== qcrB (Menaquinol:cytochrome c reductase cytochrome b subunit), Bacillus subtilis [P46912] ==

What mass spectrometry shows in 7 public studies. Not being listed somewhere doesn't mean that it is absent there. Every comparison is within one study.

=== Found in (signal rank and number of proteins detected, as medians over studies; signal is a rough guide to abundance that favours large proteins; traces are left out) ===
- spores	rank 820 of 1500 (2 studies, 640 to 1000)
- spores and germinating cells	rank 840 of 1500 (1 study)
- cultured cells	rank 1100 of 1700 (3 studies, 480 to 1200)
- pellicle biofilm	rank 1700 of 2500 (1 study)

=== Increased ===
- Bacillus subtilis 168 cells grown in LB | transition phase vs late exponential phase, wild type | quantified only in WT transition (n=4)

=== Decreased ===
- pellicle biofilm of Bacillus subtilis NCIB 3610 | 20 h vs 8 h of biofilm growth | 1.7-fold (n=3)